**Mus musculus Tagap T-cell activation Rho GTPase-activating protein**

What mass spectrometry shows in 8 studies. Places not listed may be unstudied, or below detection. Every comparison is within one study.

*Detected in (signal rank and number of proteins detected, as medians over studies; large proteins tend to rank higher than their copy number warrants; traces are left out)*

CD8+ T cells | no. 3300 of 6800 (3 studies, 2800 to 3500)

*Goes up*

Myc knockout vs control, in splenic follicular B cells from mice, sorted and activated in culture with anti-IgM and IL-4 for 24 h: 1.6× (n=3)
LPS and IL-4 (24 h) vs naive, in CD19+ B cells sorted from lymph nodes of adult C57BL/6 mice: 33× (n=3)
anti-CD40 + IL-4 (40 h) vs naive, in B cells purified from lymph nodes of adult C57BL/6 mice: quantified only in CD40 + IL-4 (n=3)
anti-IgM + anti-CD40 (40 h) vs naive, in B cells purified from lymph nodes of adult C57BL/6 mice: quantified only in IgM + CD40 (n=3)
anti-IgM + anti-CD40 + IL-4 (40 h) vs naive, in B cells purified from lymph nodes of adult C57BL/6 mice: quantified only in IgM + CD40 + IL-4 (n=3)
anti-IgM + IL-4 (40 h) vs naive, in B cells purified from lymph nodes of adult C57BL/6 mice: quantified only in IgM + IL-4 (n=3)
CD3/CD28 activation for 24 h vs non-stimulated, empty vector, in primary CD4+ T cells from mice transduced with an empty vector: quantified only in Control 24 h (n=4)
CD3/CD28 activation for 48 h vs non-stimulated, empty vector, in primary CD4+ T cells from mice transduced with an empty vector: quantified only in Control 48 h (n=4)
CD3/CD28 stimulation for 48 h vs not stimulated, Foxk1 knockout, in CD8+ T cells from wild-type mice: 2.8× (n=4)
4.5 h anti-CD3 restimulation vs IL-2 only, wild type, in in vitro activated cytotoxic T lymphocytes from mouse, maintained in IL-2: 5× (n=4)
TCR restimulation (4 h) vs unstimulated, in cytotoxic CD8+ T cells (CTL) generated in culture from P14 TCR-transgenic mouse lymphocytes: quantified only in TCR 4 h (n=3)
anti-CD3 restimulation (4.5 h) vs IL-2 maintained unstimulated, both untreated, in mouse cytotoxic T lymphocytes (CD8+ effector T cells) expanded in culture: 2.6× (n=4)

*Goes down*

PD184352 (2 uM) vs no inhibitor, both GP33-stimulated for 24 h, in CD8 T cells sorted from lymph nodes of P14 TCR-transgenic mice after in vitro peptide stimulation: 3.4× (n=3)
cycloheximide vs none, during 4.5 h anti-CD3 restimulation, wild type, in in vitro activated cytotoxic T lymphocytes from mouse, maintained in IL-2: 3.8× (n=4)
cycloheximide vs none, during 4.5 h anti-CD3 restimulation, Usp30 knockout, in in vitro activated cytotoxic T lymphocytes from mouse, maintained in IL-2: 4.5× (n=4)